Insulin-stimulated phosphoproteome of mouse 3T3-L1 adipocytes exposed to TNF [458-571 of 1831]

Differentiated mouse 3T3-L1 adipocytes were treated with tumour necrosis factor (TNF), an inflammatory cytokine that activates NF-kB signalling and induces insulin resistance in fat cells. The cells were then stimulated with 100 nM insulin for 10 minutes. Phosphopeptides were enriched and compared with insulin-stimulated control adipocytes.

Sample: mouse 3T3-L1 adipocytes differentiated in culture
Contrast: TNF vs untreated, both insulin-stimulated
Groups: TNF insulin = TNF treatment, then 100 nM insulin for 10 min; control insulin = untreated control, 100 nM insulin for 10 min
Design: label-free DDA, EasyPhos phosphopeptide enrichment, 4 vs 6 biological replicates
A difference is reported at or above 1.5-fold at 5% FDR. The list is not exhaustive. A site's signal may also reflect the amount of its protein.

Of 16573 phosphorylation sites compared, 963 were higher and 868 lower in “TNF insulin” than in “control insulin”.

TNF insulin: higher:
{"gene": "Cic", "site": "S2284", "accession": "Q924A2", "protein": "Protein capicua homolog", "factor": "2.9x", "consistent replicates": "4/4"}
{"gene": "Hirip3", "site": "S231", "accession": "Q8BLH7", "protein": "HIRA-interacting protein 3", "factor": "2.9x", "consistent replicates": "4/4"}
{"gene": "Micall2", "site": "S768", "accession": "Q3TN34", "protein": "MICAL-like protein 2", "factor": "2.9x", "consistent replicates": "4/4"}
{"gene": "Sash1", "site": "S503", "accession": "P59808", "protein": "SAM and SH3 domain-containing protein 1", "factor": "2.9x", "consistent replicates": "4/4"}
{"gene": "Dnttip2", "site": "S352", "accession": "Q8R2M2", "protein": "Deoxynucleotidyltransferase terminal-interacting protein 2", "factor": "2.9x", "consistent replicates": "3/3"}
{"gene": "Slc38a2", "site": "S21", "accession": "Q8CFE6", "protein": "Sodium-coupled neutral amino acid symporter 2", "factor": "2.9x", "consistent replicates": "4/4"}
{"gene": "Ktn1", "site": "S75", "accession": "Q61595", "protein": "Kinectin", "factor": "2.9x", "consistent replicates": "4/4"}
{"gene": "Pak1", "site": "S144", "accession": "O88643", "protein": "Serine/threonine-protein kinase PAK 1", "factor": "2.9x", "consistent replicates": "4/4"}
{"gene": "Dnttip2", "site": "S353", "accession": "Q8R2M2", "protein": "Deoxynucleotidyltransferase terminal-interacting protein 2", "factor": "2.9x", "consistent replicates": "3/3"}
{"gene": "Dclk1", "site": "S332", "accession": "Q9JLM8", "protein": "Serine/threonine-protein kinase DCLK1", "factor": "2.9x", "consistent replicates": "4/4"}
{"gene": "Frs2", "site": "T457", "accession": "Q8C180", "protein": "Fibroblast growth factor receptor substrate 2", "factor": "2.9x", "consistent replicates": "3/3"}
{"gene": "Plekho2", "site": "S395", "accession": "Q8K124", "protein": "Pleckstrin homology domain-containing family O member 2", "factor": "2.9x", "consistent replicates": "4/4"}
{"gene": "Synm", "site": "S1043", "accession": "Q70IV5", "protein": "Synemin", "factor": "2.9x", "consistent replicates": "3/3"}
{"gene": "Marcksl1", "site": "S104", "accession": "P28667", "protein": "MARCKS-related protein", "factor": "2.9x", "consistent replicates": "4/4"}
{"gene": "Map4", "site": "S798", "accession": "P27546", "protein": "Microtubule-associated protein 4", "factor": "2.9x", "consistent replicates": "4/4"}
{"gene": "Chchd6", "site": "S33", "accession": "Q91VN4", "protein": "MICOS complex subunit Mic25", "factor": "2.9x", "consistent replicates": "4/4"}
{"gene": "Ppp1r18", "site": "S126", "accession": "Q8BQ30", "protein": "Phostensin", "factor": "2.8x", "consistent replicates": "3/3"}
{"gene": "Map4", "site": "S1124", "accession": "P27546", "protein": "Microtubule-associated protein 4", "factor": "2.8x", "consistent replicates": "4/4"}
{"gene": "Hivep3", "site": "S2324", "accession": "A2A884", "protein": "Transcription factor HIVEP3", "factor": "2.8x", "consistent replicates": "4/4"}
{"gene": "Dtx3l", "site": "S9", "accession": "Q3UIR3", "protein": "E3 ubiquitin-protein ligase DTX3L", "factor": "2.8x", "consistent replicates": "4/4"}
{"gene": "Golga2", "site": "S789", "accession": "Q921M4", "protein": "Golgin subfamily A member 2", "factor": "2.8x", "consistent replicates": "4/4"}
{"gene": "Wdhd1", "site": "T819", "accession": "P59328", "protein": "WD repeat and HMG-box DNA-binding protein 1", "factor": "2.8x", "consistent replicates": "2/2"}
{"gene": "Vcan", "site": "S2586", "accession": "Q62059", "protein": "Versican core protein", "factor": "2.8x", "consistent replicates": "4/4"}
{"gene": "Nol12", "site": "S135", "accession": "Q8BG17", "protein": "Nucleolar protein 12", "factor": "2.8x", "consistent replicates": "4/4"}
{"gene": "Dclk1", "site": "S330", "accession": "Q9JLM8", "protein": "Serine/threonine-protein kinase DCLK1", "factor": "2.8x", "consistent replicates": "4/4"}
{"gene": "Gripap1", "site": "S630", "accession": "Q8VD04", "protein": "GRIP1-associated protein 1", "factor": "2.8x", "consistent replicates": "2/2"}
{"gene": "Ybx1", "site": "S30", "accession": "P62960", "protein": "Y-box-binding protein 1", "factor": "2.8x", "consistent replicates": "3/3"}
{"gene": "Spag9", "site": "S332", "accession": "Q58A65", "protein": "C-Jun-amino-terminal kinase-interacting protein 4", "factor": "2.8x", "consistent replicates": "3/3"}
{"gene": "Epb41l3", "site": "S599", "accession": "Q9WV92", "protein": "Band 4.1-like protein 3", "factor": "2.8x", "consistent replicates": "4/4"}
{"gene": "Nherf1", "site": "S275", "accession": "P70441", "protein": "Na(+)/H(+) exchange regulatory cofactor NHE-RF1", "factor": "2.8x", "consistent replicates": "4/4"}
{"gene": "Cdv3", "site": "S51", "accession": "Q4VAA2", "protein": "Protein CDV3", "factor": "2.8x", "consistent replicates": "4/4"}
{"gene": "Hirip3", "site": "S575", "accession": "Q8BLH7", "protein": "HIRA-interacting protein 3", "factor": "2.8x", "consistent replicates": "4/4"}
{"gene": "Foxo3", "site": "S7 and/or S12", "accession": "Q9WVH4", "protein": "Forkhead box protein O3", "factor": "2.8x", "consistent replicates": "4/4"}
{"gene": "Enah", "site": "T721", "accession": "Q03173", "protein": "Protein enabled homolog", "factor": "2.8x", "consistent replicates": "4/4"}
{"gene": "Sash1", "site": "S805", "accession": "P59808", "protein": "SAM and SH3 domain-containing protein 1", "factor": "2.8x", "consistent replicates": "4/4"}
{"gene": "Mcm3", "site": "S672", "accession": "P25206", "protein": "DNA replication licensing factor MCM3", "factor": "2.8x", "consistent replicates": "4/4"}
{"gene": "Samd4a", "site": "S571", "accession": "Q8CBY1", "protein": "Protein Smaug homolog 1", "factor": "2.8x", "consistent replicates": "2/2"}
{"gene": "Cald1", "site": "S157", "accession": "E9QA15", "protein": "Caldesmon 1", "factor": "2.8x", "consistent replicates": "4/4"}
{"gene": "Erbin", "site": "S854", "accession": "Q80TH2", "protein": "Erbin", "factor": "2.8x", "consistent replicates": "4/4"}
{"gene": "Zyx", "site": "S300", "accession": "Q62523", "protein": "Zyxin", "factor": "2.7x", "consistent replicates": "4/4"}
{"gene": "Rnf213", "site": "S274", "accession": "E9Q555", "protein": "E3 ubiquitin-protein ligase RNF213", "factor": "2.7x", "consistent replicates": "4/4"}
{"gene": "Synpo", "site": "S222", "accession": "Q8CC35", "protein": "Synaptopodin", "factor": "2.7x", "consistent replicates": "4/4"}
{"gene": "Tnip1", "site": "S279", "accession": "Q9WUU8", "protein": "TNFAIP3-interacting protein 1", "factor": "2.7x", "consistent replicates": "4/4"}
{"gene": "Bicral", "site": "S683", "accession": "Q8CHH5", "protein": "BRD4-interacting chromatin-remodeling complex-associated protein-like", "factor": "2.7x", "consistent replicates": "2/2"}
{"gene": "Lrrfip1", "site": "S84", "accession": "Q3UZ39", "protein": "Leucine-rich repeat flightless-interacting protein 1", "factor": "2.7x", "consistent replicates": "4/4"}
{"gene": "Filip1l", "site": "T992", "accession": "Q6P6L0", "protein": "Filamin A-interacting protein 1-like", "factor": "2.7x", "consistent replicates": "4/4"}
{"gene": "Limch1", "site": "S231", "accession": "Q3UH68", "protein": "LIM and calponin homology domains-containing protein 1", "factor": "2.7x", "consistent replicates": "3/3"}
{"gene": "Ftsj3", "site": "S333", "accession": "Q9DBE9", "protein": "pre-rRNA 2'-O-ribose RNA methyltransferase FTSJ3", "factor": "2.7x", "consistent replicates": "2/2"}
{"gene": "Synpo", "site": "T769", "accession": "Q8CC35", "protein": "Synaptopodin", "factor": "2.7x", "consistent replicates": "4/4"}
{"gene": "Synm", "site": "S599", "accession": "Q70IV5", "protein": "Synemin", "factor": "2.7x", "consistent replicates": "4/4"}
{"gene": "Nectin2", "site": "S424", "accession": "P32507", "protein": "Nectin-2", "factor": "2.7x", "consistent replicates": "4/4"}
{"gene": "Iws1", "site": "S289", "accession": "Q8C1D8", "protein": "Protein IWS1 homolog", "factor": "2.7x", "consistent replicates": "3/3"}
{"gene": "Lemd2", "site": "S5", "accession": "Q6DVA0", "protein": "LEM domain-containing protein 2", "factor": "2.7x", "consistent replicates": "4/4"}
{"gene": "Rad18", "site": "S485", "accession": "Q9QXK2", "protein": "E3 ubiquitin-protein ligase RAD18", "factor": "2.7x", "consistent replicates": "4/4"}
{"gene": "Polr1g", "site": "S170", "accession": "Q76KJ5", "protein": "DNA-directed RNA polymerase I subunit RPA34", "factor": "2.7x", "consistent replicates": "4/4"}
{"gene": "Pml", "site": "S528", "accession": "Q60953", "protein": "Protein PML", "factor": "2.7x", "consistent replicates": "4/4"}
{"gene": "Golm2", "site": "S365", "accession": "Q6P2L7", "protein": "Protein GOLM2", "factor": "2.7x", "consistent replicates": "4/4"}

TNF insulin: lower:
{"gene": "Prkaca", "site": "S339", "protein id": "P05132", "protein": "cAMP-dependent protein kinase catalytic subunit alpha", "factor": "2.3x", "consistent replicates": "4/4"}
{"gene": "Dennd1b", "site": "S517", "protein id": "Q3U1T9", "protein": "DENN domain-containing protein 1B", "factor": "2.3x", "consistent replicates": "4/4"}
{"gene": "Pfkfb2", "site": "S469", "protein id": "P70265", "protein": "6-phosphofructo-2-kinase/fructose-2,6-bisphosphatase 2", "factor": "2.3x", "consistent replicates": "3/3"}
{"gene": "Araf", "site": "T181", "protein id": "P04627", "protein": "Serine/threonine-protein kinase A-Raf", "factor": "2.3x", "consistent replicates": "4/4"}
{"gene": "Araf", "site": "S186", "protein id": "P04627", "protein": "Serine/threonine-protein kinase A-Raf", "factor": "2.3x", "consistent replicates": "4/4"}
{"gene": "Srrm1", "site": "S674", "protein id": "Q52KI8", "protein": "Serine/arginine repetitive matrix protein 1", "factor": "2.3x", "consistent replicates": "4/4"}
{"gene": "Srrm1", "site": "S389", "protein id": "Q52KI8", "protein": "Serine/arginine repetitive matrix protein 1", "factor": "2.3x", "consistent replicates": "4/4"}
{"gene": "Gramd1b", "site": "S550", "protein id": "Q80TI0", "protein": "Protein Aster-B", "factor": "2.3x", "consistent replicates": "4/4"}
{"gene": "Gys1", "site": "S672", "protein id": "Q9Z1E4", "protein": "Glycogen [starch] synthase, muscle", "factor": "2.3x", "consistent replicates": "4/4"}
{"gene": "Gga2", "site": "S414", "protein id": "Q6P5E6", "protein": "ADP-ribosylation factor-binding protein GGA2", "factor": "2.3x", "consistent replicates": "4/4"}
{"gene": "Mkrn2", "site": "S139", "protein id": "Q9ERV1", "protein": "E3 ubiquitin-protein ligase makorin-2", "factor": "2.3x", "consistent replicates": "4/4"}
{"gene": "Srrm2", "site": "S434", "protein id": "Q8BTI8", "protein": "Serine/arginine repetitive matrix protein 2", "factor": "2.3x", "consistent replicates": "4/4"}
{"gene": "Urgcp", "site": "S829", "protein id": "Q5NCI0", "protein": "Up-regulator of cell proliferation", "factor": "2.3x", "consistent replicates": "2/2"}
{"gene": "Tnks1bp1", "site": "S1024", "protein id": "P58871", "protein": "182 kDa tankyrase-1-binding protein", "factor": "2.3x", "consistent replicates": "3/3"}
{"gene": "Crocc", "site": "S1468", "protein id": "Q8CJ40", "protein": "Rootletin", "factor": "2.3x", "consistent replicates": "2/2"}
{"gene": "Pkn2", "site": "S305", "protein id": "Q8BWW9", "protein": "Serine/threonine-protein kinase N2", "factor": "2.3x", "consistent replicates": "4/4"}
{"gene": "Srrm1", "site": "S427", "protein id": "Q52KI8", "protein": "Serine/arginine repetitive matrix protein 1", "factor": "2.3x", "consistent replicates": "4/4"}
{"gene": "Obsl1", "site": "S1577 and/or S1579", "protein id": "D3YYU8", "protein": "Obscurin-like protein 1", "factor": "2.3x", "consistent replicates": "3/3"}
{"gene": "Fbh1", "site": "S167", "protein id": "Q8K2I9", "protein": "F-box DNA helicase 1", "factor": "2.3x", "consistent replicates": "2/2"}
{"gene": "Lnpk", "site": "S194", "protein id": "Q7TQ95", "protein": "Endoplasmic reticulum junction formation protein lunapark", "factor": "2.3x", "consistent replicates": "4/4"}
{"gene": "Akt2", "site": "S474", "protein id": "Q60823", "protein": "RAC-beta serine/threonine-protein kinase", "factor": "2.3x", "consistent replicates": "4/4"}
{"gene": "Srrm1", "site": "S429", "protein id": "Q52KI8", "protein": "Serine/arginine repetitive matrix protein 1", "factor": "2.3x", "consistent replicates": "4/4"}
{"gene": "Trrap", "site": "S749", "protein id": "Q80YV3", "protein": "Transformation/transcription domain-associated protein", "factor": "2.3x", "consistent replicates": "4/4"}
{"gene": "Srrm1", "site": "S450", "protein id": "Q52KI8", "protein": "Serine/arginine repetitive matrix protein 1", "factor": "2.3x", "consistent replicates": "4/4"}
{"gene": "Tmem94", "site": "T450", "protein id": "Q7TSH8", "protein": "Transmembrane protein 94", "factor": "2.3x", "consistent replicates": "4/4"}
{"gene": "Nfia", "site": "S281", "protein id": "Q02780", "protein": "Nuclear factor 1 A-type", "factor": "2.3x", "consistent replicates": "4/4"}
{"gene": "Lpin1", "site": "S923", "protein id": "Q91ZP3", "protein": "Phosphatidate phosphatase LPIN1", "factor": "2.3x", "consistent replicates": "4/4"}
{"gene": "Arid1a", "site": "S1605", "protein id": "A2BH40", "protein": "AT-rich interactive domain-containing protein 1A", "factor": "2.3x", "consistent replicates": "4/4"}
{"gene": "Pde3b", "site": "S296", "protein id": "Q61409", "protein": "cGMP-inhibited 3',5'-cyclic phosphodiesterase 3B", "factor": "2.3x", "consistent replicates": "4/4"}
{"gene": "Plin1", "site": "S442", "protein id": "Q8CGN5", "protein": "Perilipin-1", "factor": "2.3x", "consistent replicates": "4/4"}
{"gene": "Srrm2", "site": "S700 and/or S702 and/or S704", "protein id": "Q8BTI8", "protein": "Serine/arginine repetitive matrix protein 2", "factor": "2.2x", "consistent replicates": "4/4"}
{"gene": "Nrip1", "site": "S672", "protein id": "Q8CBD1", "protein": "Nuclear receptor-interacting protein 1", "factor": "2.2x", "consistent replicates": "4/4"}
{"gene": "Clmn", "site": "T360", "protein id": "Q8C5W0", "protein": "Calmin", "factor": "2.2x", "consistent replicates": "3/3"}
{"gene": "Vmn1r210", "site": "S153", "protein id": "Q8R274", "protein": "Vomeronasal type-1 receptor", "factor": "2.2x", "consistent replicates": "4/4"}
{"gene": "Gnpat", "site": "Y24", "protein id": "P98192", "protein": "Dihydroxyacetone phosphate acyltransferase", "factor": "2.2x", "consistent replicates": "3/3"}
{"gene": "Fam13a", "site": "S267", "protein id": "Q8BGI4", "protein": "Protein FAM13A", "factor": "2.2x", "consistent replicates": "4/4"}
{"gene": "Gys1", "site": "S653", "protein id": "Q9Z1E4", "protein": "Glycogen [starch] synthase, muscle", "factor": "2.2x", "consistent replicates": "4/4"}
{"gene": "Gsk3a", "site": "S2", "protein id": "Q2NL51", "protein": "Glycogen synthase kinase-3 alpha", "factor": "2.2x", "consistent replicates": "4/4"}
{"gene": "Gys1", "site": "S652", "protein id": "Q9Z1E4", "protein": "Glycogen [starch] synthase, muscle", "factor": "2.2x", "consistent replicates": "4/4"}
{"gene": "Raph1", "site": "S861", "protein id": "F2Z3U3", "protein": "Ras association (RalGDS/AF-6) and pleckstrin homology domains 1", "factor": "2.2x", "consistent replicates": "4/4"}
{"gene": "Raph1", "site": "S858", "protein id": "F2Z3U3", "protein": "Ras association (RalGDS/AF-6) and pleckstrin homology domains 1", "factor": "2.2x", "consistent replicates": "4/4"}
{"gene": "Igf1r", "site": "T1165", "protein id": "Q60751", "protein": "Insulin-like growth factor 1 receptor", "factor": "2.2x", "consistent replicates": "4/4"}
{"gene": "Srrm1", "site": "T633 and/or S635", "protein id": "Q52KI8", "protein": "Serine/arginine repetitive matrix protein 1", "factor": "2.2x", "consistent replicates": "4/4"}
{"gene": "Nup98", "site": "S1059", "protein id": "Q6PFD9", "protein": "Nuclear pore complex protein Nup98-Nup96", "factor": "2.2x", "consistent replicates": "3/3"}
{"gene": "Arhgap24", "site": "S414", "protein id": "Q8C4V1", "protein": "Rho GTPase-activating protein 24", "factor": "2.2x", "consistent replicates": "4/4"}
{"gene": "Srrm2", "site": "S435", "protein id": "Q8BTI8", "protein": "Serine/arginine repetitive matrix protein 2", "factor": "2.2x", "consistent replicates": "4/4"}
{"gene": "Ulk1", "site": "S614", "protein id": "O70405", "protein": "Serine/threonine-protein kinase ULK1", "factor": "2.2x", "consistent replicates": "4/4"}
{"gene": "Tbc1d4", "site": "S595", "protein id": "Q8BYJ6", "protein": "TBC1 domain family member 4", "factor": "2.2x", "consistent replicates": "4/4"}
{"gene": "Deptor", "site": "S235", "protein id": "Q570Y9", "protein": "DEP domain-containing mTOR-interacting protein", "factor": "2.2x", "consistent replicates": "2/2"}
{"gene": "Tbc1d4", "site": "S348", "protein id": "Q8BYJ6", "protein": "TBC1 domain family member 4", "factor": "2.2x", "consistent replicates": "4/4"}
{"gene": "Srrm1", "site": "S387", "protein id": "Q52KI8", "protein": "Serine/arginine repetitive matrix protein 1", "factor": "2.2x", "consistent replicates": "4/4"}
{"gene": "Prkag2", "site": "S135", "protein id": "Q91WG5", "protein": "5'-AMP-activated protein kinase subunit gamma-2", "factor": "2.2x", "consistent replicates": "4/4"}
{"gene": "Gys1", "site": "S657", "protein id": "Q9Z1E4", "protein": "Glycogen [starch] synthase, muscle", "factor": "2.2x", "consistent replicates": "4/4"}
{"gene": "Gab2", "site": "S143", "protein id": "Q9Z1S8", "protein": "GRB2-associated-binding protein 2", "factor": "2.2x", "consistent replicates": "2/2"}
{"gene": "Eif2d", "site": "S238 and/or S241", "protein id": "Q61211", "protein": "Eukaryotic translation initiation factor 2D", "factor": "2.2x", "consistent replicates": "4/4"}
{"gene": "Kif13b", "site": "S1512", "protein id": "A0A286YCV9", "protein": "Kinesin family member 13B", "factor": "2.2x", "consistent replicates": "4/4"}
{"gene": "Ptpn4", "site": "S403", "protein id": "Q9WU22", "protein": "Tyrosine-protein phosphatase non-receptor type 4", "factor": "2.2x", "consistent replicates": "4/4"}